## MSMEG_5246 – NAD(P)H nitroreductase acg in Mycolicibacterium smegmatis

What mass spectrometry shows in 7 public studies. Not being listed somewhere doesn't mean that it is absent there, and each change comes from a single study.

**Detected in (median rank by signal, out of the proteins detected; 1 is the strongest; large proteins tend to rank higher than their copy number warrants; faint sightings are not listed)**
- cultured cells  #640 of 2800 (7 studies, 29 to 1200)

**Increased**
- altRP complement vs ΔaltRP mutant, both zinc-limited — Mycolicibacterium smegmatis mc2155 altRP deletion mutant complemented with altRP in trans cultures vs Mycolicibacterium smegmatis mc2155 altRP operon deletion mutant cultures — 3-fold (n=3)
- heat shock 45 °C for 3 h vs 37 °C, wild type — Mycolicibacterium smegmatis MC2 155 cultures grown in 7H9 medium — 5-fold (n=3)

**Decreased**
- ΔaltRP mutant vs wild type, both zinc-limited — Mycolicibacterium smegmatis mc2155 altRP operon deletion mutant cultures vs Mycolicibacterium smegmatis mc2155 wild-type cultures — 2.7-fold (n=3)